== Small ribosomal subunit protein eS7 (RPS7), Homo sapiens [P62081] (entries 1 to 266 of 1334) ==

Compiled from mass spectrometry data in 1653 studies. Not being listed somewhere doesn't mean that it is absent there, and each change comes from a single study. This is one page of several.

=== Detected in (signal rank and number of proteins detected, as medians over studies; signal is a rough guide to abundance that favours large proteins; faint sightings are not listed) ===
TIG-3 cells [#37 of 6700 (1 study)]
OV81.2 cells [#39 of 7200 (1 study)]
limbal epithelial stem cells [#31 of 4100 (1 study)]
ChiPS4 cells [#32 of 3900 (1 study)]
OV231 cells [#44 of 7200 (1 study)]
epithelial cells [#34 of 2900 (1 study)]
QBI-293 cells [#55 of 7000 (1 study)]
olfactory neuroepithelial cells [#37 of 2900 (1 study)]
A375R cells [#54 of 5600 (1 study)]
SK-MEL-147 cells [#68 of 8000 (1 study)]
OVCAR-3 cells [#70 of 7300 (3 studies, 61 to 420)]
Huh-7 Lunet cells [#45 of 2700 (1 study)]
SCaBER cells [#64 of 5400 (1 study)]
iPSC-derived cardiomyocyte differentiation culture [#59 of 4400 (1 study)]
HMy2.C1R cells [#79 of 7700 (1 study)]
BLM cells [#80 of 7700 (1 study)]
neural stem cells [#85 of 8400 (2 studies, 54 to 120)]
Flp-In 293 cells [#83 of 7700 (1 study)]
SEM cells [#90 of 8100 (1 study)]
SCC-25 cells [#58 of 3300 (1 study)]
Merkel cell carcinoma xenograft tumor (Homo sapiens with Mus musculus) [#110 of 11000 (1 study)]
adipose-derived stem cells [#59 of 3100 (1 study)]
Huh7 xenograft tumor (Homo sapiens with Mus musculus) [#72 of 4400 (1 study)]
EGI-1 cells [#83 of 5800 (1 study)]
A2780 cells [#86 of 6100 (4 studies, 52 to 140)]
trophectoderm-like cells [#110 of 8600 (1 study)]
induced hepatocytes [#89 of 5900 (1 study)]
LNCaP AI cells [#97 of 6700 (1 study)]
blastocyst [#90 of 5800 (1 study)]
OPM-2 cells [#110 of 8100 (1 study)]
hepatic progenitor cells [#71 of 3400 (1 study)]
HT-1080 cells [#87 of 5000 (5 studies, 34 to 190)]
cardiac microtissue [#71 of 3300 (1 study)]
SK-MEL-239 cells [#85 of 4700 (1 study)]
MEG-01 cells [#110 of 7300 (2 studies, 64 to 150)]
BE(2)-C cells [#92 of 5400 (2 studies, 58 to 130)]
bone marrow reticulocytes [#52 of 1700 (1 study)]
skin organoid epidermis [#100 of 7100 (1 study)]
cytotrophoblast progenitor cells [#69 of 2900 (1 study)]
SK-HEP-1 cells [#78 of 3600 (1 study)]
LP-1 cells [#120 of 8100 (1 study)]
SW1463 cells [#120 of 8600 (1 study)]
293T cells (Homo sapiens with Severe acute respiratory syndrome coronavirus 2) [#120 of 7600 (1 study)]
JHOC-5 cells [#110 of 6900 (2 studies, 110 to 120)]
ES-2 cells [#94 of 4800 (1 study)]
glioma stem cells [#110 of 7000 (3 studies, 43 to 340)]
AMO-1 cells [#86 of 3900 (2 studies, 84 to 87)]
PSN1 cells [#130 of 8900 (1 study)]
SCC61 cells [#79 of 3300 (1 study)]
HEK293 Flp-In cells [#130 of 8400 (1 study)]
exocrine pancreas [#110 of 5800 (2 studies, 97 to 120)]
OCI cells [#76 of 2900 (1 study)]
H9 embryonic stem cells [#96 of 4600 (1 study)]
HSC-6 cells [#81 of 3200 (1 study)]
CD34+ hematopoietic stem/progenitor cells [#120 of 7000 (1 study)]
JSQ-3 cells [#83 of 3300 (1 study)]
HMC3 cells [#130 of 8100 (2 studies, 9 to 250)]
hESC-derived organoids [#120 of 7200 (1 study)]
U1 cells (Homo sapiens with Human immunodeficiency virus 1) [#120 of 6400 (1 study)]
lymphoma cell lines [#150 of 9100 (1 study)]
HUVEC-CS cells [#120 of 5900 (1 study)]
H4 cells [#110 of 5100 (1 study)]
rectal cancer [#99 of 4000 (1 study)]
Ramos cells [#110 of 4500 (5 studies, 24 to 130)]
SQ20B cells [#90 of 3200 (1 study)]
Ewing sarcoma cells [#140 of 7300 (1 study)]
KM12 cells [#120 of 5500 (2 studies, 110 to 120)]
HAP1 cells [#140 of 7000 (12 studies, middle half 110 to 240)]
MDA-MB-415 cells [#100 of 4000 (1 study)]
BJ-5ta cells [#130 of 6400 (1 study)]
IGROV1 cells [#120 of 5200 (1 study)]
pluripotent stem cells [#130 of 5600 (1 study)]
epidermis of skin equivalent [#100 of 3700 (1 study)]
TT cells [#150 of 8100 (1 study)]
hematopoietic stem cells [#100 of 3500 (1 study)]
iPSC-derived neurons [#140 of 6800 (6 studies, 49 to 370)]
Ishikawa cells [#130 of 5400 (2 studies, 79 to 170)]
HCC827 cells [#120 of 4500 (2 studies, 85 to 150)]
NIH:OVCAR-3 cells [#120 of 4900 (1 study)]
PEO1 cells [#140 of 6300 (1 study)]
NT2 cells [#140 of 6100 (2 studies, 120 to 160)]
DAOY cells [#140 of 5900 (2 studies, 110 to 160)]
HFF-1 cells [#120 of 4700 (4 studies, 26 to 180)]
cancer cell lines [#150 of 6900 (2 studies, 99 to 200)]
RPE1 cells [#98 of 3000 (6 studies, 57 to 180)]
OE33 cells [#120 of 4600 (2 studies, 97 to 150)]
Mast97 cells [#170 of 8700 (1 study)]
NCI-H660 cells [#180 of 9500 (1 study)]
H4 neuroglioma cells [#110 of 3500 (1 study)]
MelJuSo cells [#130 of 5000 (2 studies, 38 to 220)]
NCI-H2030 cells [#140 of 5600 (2 studies, 100 to 180)]
T-REx-293 cells [#160 of 7100 (2 studies, 98 to 210)]
A375 cells [#140 of 5600 (16 studies, middle half 90 to 170)]
A549 cells (Homo sapiens with Influenza A virus) [#160 of 7100 (4 studies, 110 to 410)]
VL-17A cells [#150 of 6100 (1 study)]
HEK293A cells [#120 of 4400 (1 study)]
MAST109 cells [#180 of 8700 (1 study)]
OE19 cells [#110 of 3200 (1 study)]
HCC1937 cells [#120 of 4100 (1 study)]
BJ fibroblasts [#95 of 2500 (1 study)]
induced pluripotent stem cells [#160 of 7000 (20 studies, middle half 96 to 310)]
451Lu cells [#120 of 4000 (1 study)]
HepG2 cells [#150 of 5700 (22 studies, middle half 95 to 260)]
AC16 cells [#160 of 6500 (2 studies, 50 to 260)]
AML blasts [#150 of 5800 (2 studies, 94 to 200)]
coronary artery endothelial cells [#120 of 3900 (4 studies, 68 to 540)]
imBMEP-A cells [#120 of 3500 (1 study)]
OVSAHO cells [#140 of 5000 (1 study)]
KCNR cells [#180 of 8700 (1 study)]
MV4-11 cells [#160 of 6300 (6 studies, 63 to 430)]
SU-DIPGXIII cells [#100 of 2600 (1 study)]
bone marrow mesenchymal progenitor cells [#120 of 3500 (1 study)]
neural progenitor cells [#140 of 4700 (4 studies, 100 to 900)]
HFF-1 cells (Homo sapiens with Monkeypox virus) [#110 of 3000 (1 study)]
293T cells [#150 of 5400 (2 studies, 110 to 180)]
Calu-3 cells (Homo sapiens with Severe acute respiratory syndrome coronavirus 2) [#180 of 7400 (4 studies, 120 to 1200)]
SK-N-BE(2)-C cells [#140 of 4700 (1 study)]
IMR-32 cells [#120 of 3200 (1 study)]
CD34+ bone marrow cells [#130 of 4100 (1 study)]
Calu-3 cells [#180 of 7400 (2 studies, 110 to 250)]
COR-L24 cells [#190 of 8500 (1 study)]
143B cells [#140 of 4500 (1 study)]
RD cells [#180 of 7700 (2 studies, 110 to 250)]
HEK293 cells [#150 of 5400 (53 studies, middle half 90 to 260)]
NCI-H1650 cells [#120 of 3300 (1 study)]
U-937 cells [#140 of 4900 (7 studies, 91 to 380)]
MUTZ-3 cells [#130 of 4200 (1 study)]
KYSE-270 cells [#190 of 8300 (1 study)]
H1299 cells [#180 of 7300 (3 studies, 73 to 200)]
MD55A3 cells [#180 of 7700 (1 study)]
Jurkat cells [#150 of 5000 (20 studies, middle half 100 to 210)]
OSU-CLL cells [#61 of 840 (1 study)]
HT-29 cells [#180 of 7100 (6 studies, 27 to 1100)]
intestinal epithelial cell monolayers [#160 of 5500 (1 study)]
Huh1 cells [#160 of 5900 (2 studies, 120 to 210)]
HepAD38 cells [#140 of 4400 (1 study)]
umbilical vein endothelial cells [#140 of 4100 (6 studies, 15 to 310)]
OCI-AML3 cells [#140 of 4300 (3 studies, 120 to 310)]
cultured cancer cells [#200 of 8300 (1 study)]
iPSC-derived dopaminergic neurons [#200 of 8800 (1 study)]
SK-MEL-2 cells [#180 of 6600 (1 study)]
RCC4 cells [#170 of 6300 (1 study)]
HEL cells [#160 of 5500 (1 study)]
DLD-1 cells [#140 of 3800 (9 studies, middle half 130 to 250)]
OMM2.5 cells [#130 of 3400 (1 study)]
dental pulp stem cells [#150 of 4400 (1 study)]
pelvis bone marrow [#160 of 5500 (1 study)]
intermediate monocytes [#140 of 4100 (1 study)]
HD-MB03 cells [#150 of 4300 (2 studies, 140 to 150)]
LPS141 cells [#180 of 6600 (1 study)]
A549-ACE2 cells (Homo sapiens with Severe acute respiratory syndrome-related coronavirus) [#170 of 5700 (1 study)]
SeAx cells [#130 of 3500 (1 study)]
A549-ACE2 cells [#170 of 5700 (3 studies, 110 to 1300)]
K562 cells [#180 of 5900 (23 studies, middle half 120 to 350)]
LUHMES cells [#160 of 4700 (2 studies, 100 to 220)]
LS180 cells [#240 of 11000 (1 study)]
CD8+ T cell clones [#120 of 2800 (1 study)]
THP-1 cells (Homo sapiens with Semliki Forest virus) [#160 of 4900 (1 study)]
A1847 cells [#160 of 4400 (1 study)]
AGS cells [#170 of 5300 (3 studies, 81 to 200)]
LS1034 cells [#210 of 7900 (1 study)]
metastatic pancreatic ductal adenocarcinoma tumor [#200 of 7000 (1 study)]
enteroids [#190 of 6300 (1 study)]
bone marrow mesenchymal stem cells [#150 of 4000 (3 studies, 72 to 670)]
JeKo-1 cells [#180 of 5500 (1 study)]
embryonic stem cells [#200 of 7100 (6 studies, 55 to 620)]
SW480 cells [#190 of 6100 (8 studies, middle half 150 to 320)]
A549 cells (Homo sapiens with Influenza B virus) [#180 of 5300 (1 study)]
KM12L4a cells [#180 of 5600 (1 study)]
NCI-H1975 cells [#180 of 5500 (2 studies, 120 to 240)]
QH cells [#140 of 3500 (1 study)]
Caki-1 cells [#110 of 2200 (3 studies, 70 to 380)]
vertebra [#180 of 5700 (1 study)]
H226 cells [#140 of 3100 (1 study)]
OVCAR-8 cells [#190 of 6000 (3 studies, 120 to 290)]
hTERT-BJ-5ta fibroblasts [#120 of 2300 (1 study)]
lung adenocarcinoma cells [#180 of 5600 (3 studies, 150 to 320)]
MKN cells [#120 of 2200 (1 study)]
OCI-AML2 cells [#180 of 5200 (2 studies, 110 to 250)]
WPMY-1 cells [#140 of 3100 (1 study)]
SD-1 cells [#190 of 5700 (1 study)]
iPSC-derived astrocytes [#200 of 6800 (4 studies, 160 to 420)]
SU.86.86 cells [#220 of 7900 (1 study)]
MNT-1 cells [#190 of 5800 (2 studies, 170 to 210)]
iPSC-derived cardioids [#170 of 4600 (1 study)]
A549-ACE2 cells (Homo sapiens with Severe acute respiratory syndrome coronavirus 2) [#190 of 5700 (3 studies, 120 to 1400)]
HEL92.1.7 cells [#190 of 5800 (1 study)]
N/TERT keratinocytes [#170 of 4700 (1 study)]
THP-1 cells [#170 of 4400 (20 studies, middle half 130 to 300)]
aortic smooth muscle cells [#180 of 5300 (1 study)]
KURAMOCHI cells [#180 of 5100 (1 study)]
A549 cells [#200 of 6200 (31 studies, middle half 140 to 340)]
Huh7 cells [#210 of 6500 (14 studies, middle half 150 to 320)]
vertebra bone marrow [#190 of 5400 (1 study)]
myoblasts (Homo sapiens with Zika virus) [#150 of 3300 (1 study)]
endometrial stromal cells [#92 of 1300 (1 study)]
WM-266-4 cells [#130 of 2500 (1 study)]
MM.1S cells [#200 of 5600 (8 studies, middle half 130 to 280)]
C-28/I2 cells [#160 of 3800 (1 study)]
myotubes [#130 of 2500 (3 studies, 76 to 280)]
articular chondrocytes [#170 of 4000 (2 studies, 160 to 170)]
SKOV3-IP1 cells [#210 of 6300 (1 study)]
prostate cancer cells [#180 of 4500 (4 studies, 130 to 1300)]
CD8+ T cells [#130 of 2400 (4 studies, 110 to 520)]
leukemic stem/progenitor cells [#240 of 7800 (1 study)]
VCaP cells [#210 of 6300 (2 studies, 150 to 270)]
cardiac fibroblasts [#150 of 3200 (2 studies, 89 to 210)]
CD8+ CAR-T cells [#210 of 6400 (1 study)]
esophageal epithelium [#130 of 2500 (1 study)]
OECM-1 cells [#220 of 6700 (1 study)]
low-grade serous ovarian carcinoma cell lines [#200 of 5500 (1 study)]
brainstem organoids [#150 of 3000 (1 study)]
HMEC-1 cells [#160 of 3300 (1 study)]
GAMG cells [#230 of 7000 (2 studies, 110 to 340)]
SET-2 cells [#210 of 5900 (1 study)]
cancer-associated fibroblasts [#230 of 6700 (2 studies, 200 to 250)]
SW620 cells [#160 of 3500 (5 studies, 67 to 480)]
Huh7 cells (Homo sapiens with Severe acute respiratory syndrome coronavirus 2) [#210 of 5900 (2 studies, 170 to 250)]
T24 cells [#180 of 4400 (4 studies, 77 to 2700)]
SK-N-BE(2) cells (Homo sapiens with Human alphaherpesvirus 3) [#210 of 5600 (1 study)]
MCF10A cells [#160 of 3400 (11 studies, middle half 140 to 240)]
SIG-M5 cells [#210 of 5800 (1 study)]
OCI-AML5 cells [#210 of 5900 (1 study)]
HCT116 cells [#200 of 5100 (34 studies, middle half 150 to 340)]
breast cell lines [#140 of 2300 (1 study)]
liver sinusoidal endothelial cells [#230 of 6800 (1 study)]
CD4+ CAR-T cells [#200 of 5100 (1 study)]
tumor-associated macrophages [#190 of 4700 (2 studies, 160 to 230)]
WM239A cells [#240 of 7200 (1 study)]
pelvis [#210 of 5400 (1 study)]
A431 cells [#220 of 6200 (4 studies, 71 to 410)]
HFF-1 cells (Homo sapiens with Human betaherpesvirus 5) [#200 of 5100 (1 study)]
HL-60 cells [#210 of 5400 (5 studies, 77 to 980)]
H1975 cells [#160 of 3000 (1 study)]
CaOV3 cells [#200 of 5000 (1 study)]
skin fibroblasts [#180 of 4100 (9 studies, middle half 150 to 260)]
mobilized peripheral blood CD34+ cells [#260 of 8300 (1 study)]
SK-N-BE(2) cells [#230 of 6600 (2 studies, 220 to 240)]
fibroblasts (Homo sapiens with human cytomegalovirus) [#230 of 6600 (1 study)]
C3A cells [#170 of 3400 (1 study)]
786-O cells [#120 of 1900 (2 studies, 82 to 170)]
teratoma [#170 of 3400 (1 study)]
gastric cancer cell lines [#250 of 7500 (1 study)]
SH-SY5Y cells [#250 of 7100 (16 studies, middle half 120 to 350)]
kidney endothelial cells [#270 of 8500 (1 study)]
MO3.13 cells [#130 of 1800 (4 studies, 59 to 210)]
HEK293T cells (Homo sapiens with Human immunodeficiency virus 2) [#84 of 820 (1 study)]
MOLM-13 cells [#220 of 5800 (3 studies, 88 to 440)]
skin tumor [#180 of 3500 (2 studies, 160 to 190)]
brain endothelial cells [#270 of 8500 (1 study)]
aortic endothelial cells [#230 of 6100 (2 studies, 190 to 280)]
mesenchymal stem cells [#210 of 4800 (4 studies, 89 to 320)]
diffuse intrinsic pontine glioma cells [#150 of 2600 (1 study)]
U251 cells [#220 of 5400 (3 studies, 200 to 270)]
prostate cancer organoids [#250 of 7100 (1 study)]
iPSC-derived cardiac cells [#250 of 6800 (1 study)]
luminal progenitor cells [#230 of 5800 (1 study)]
ovarian tumor [#260 of 7300 (3 studies, 190 to 270)]
HEK293T cells [#210 of 4900 (49 studies, middle half 110 to 290)]
memory T cells [#230 of 5500 (1 study)]
H292 cells [#120 of 1700 (1 study)]
jejunal enteroids [#250 of 6700 (1 study)]
peripheral blood AML blasts [#230 of 5500 (1 study)]
myoblasts [#160 of 2700 (2 studies)]
synovial fibroblasts [#200 of 4100 (2 studies, 17 to 380)]
HEK293T cells (Homo sapiens with Severe acute respiratory syndrome coronavirus 2) [#220 of 5200 (1 study)]